**Rattus norvegicus Signal recognition particle 9 kDa protein (Srp9)**

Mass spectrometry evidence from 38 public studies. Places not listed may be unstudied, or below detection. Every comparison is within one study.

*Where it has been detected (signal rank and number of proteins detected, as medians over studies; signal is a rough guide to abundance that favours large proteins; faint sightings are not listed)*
submandibular gland: rank 980 of 4700 (1 study)
INS-1E cells: rank 1600 of 10000 (1 study)
cultured neuronal cells: rank 1700 of 6300 (1 study)
bone marrow mesenchymal stromal cells: rank 1900 of 7300 (1 study)
oligodendrocyte precursor cells: rank 1400 of 3400 (1 study)
PC12 cells: rank 1500 of 3700 (2 studies, 1200 to 1700)
thymus: rank 1500 of 3800 (1 study)
kidney: rank 2100 of 7300 (3 studies, 2100 to 4900)
R28 cells: rank 1700 of 4200 (1 study)
cardiomyocytes: rank 1700 of 4000 (1 study)
glomerulus: rank 2300 of 6200 (1 study)
lung: rank 2500 of 7600 (2 studies, 1600 to 3400)
kidney tubules: rank 2300 of 5900 (1 study)
skeletal muscle: rank 2100 of 3400 (1 study)
liver: rank 2300 of 4100 (5 studies, 1700 to 2600)
heart left ventricle: rank 2100 of 3300 (1 study)
heart: rank 2500 of 4600 (5 studies, 2100 to 4100)
trigeminal ganglion: rank 2700 of 4800 (1 study)
atrial cardiomyocytes: rank 2600 of 4400 (1 study)
frontal cortex: rank 2800 of 4800 (1 study)
hippocampus: rank 3600 of 8000 (3 studies, 2500 to 4100)
primitive heart tube: rank 3700 of 7100 (1 study)
INS-1 cells: rank 3100 of 5000 (1 study)
neurointermediate lobe of pituitary: rank 3900 of 7400 (2 studies, 3700 to 4100)
right atrium: rank 3500 of 5700 (1 study)
heart primordium: rank 3900 of 7200 (1 study)
spinal cord: rank 3800 of 6700 (2 studies, 3400 to 4100)
left atrium: rank 3700 of 5600 (1 study)
left ventricle: rank 3700 of 5400 (1 study)

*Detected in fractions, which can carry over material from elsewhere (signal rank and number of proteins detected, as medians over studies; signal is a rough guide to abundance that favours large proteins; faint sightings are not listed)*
INS-1E cells, membranes: rank 1100 of 9300 (1 study)

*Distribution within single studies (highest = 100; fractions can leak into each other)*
fractions of INS-1E cells: membranes 100, whole 66, nucleus 19, cytoplasm 14

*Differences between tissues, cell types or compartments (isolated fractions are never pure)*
defect callus with scaffold vs contralateral bone, diabetic rats, 21 days — femoral bone tissue of rats — 1.6× higher (n=4)
cytoplasm vs total lysate — Rattus norvegicus INS-1E cells — 5.7× lower (n=3)
nucleus vs total lysate — Rattus norvegicus INS-1E cells — 3.7× lower (n=3)
testis vs kidney — Rattus norvegicus — 1.8× higher (n=4)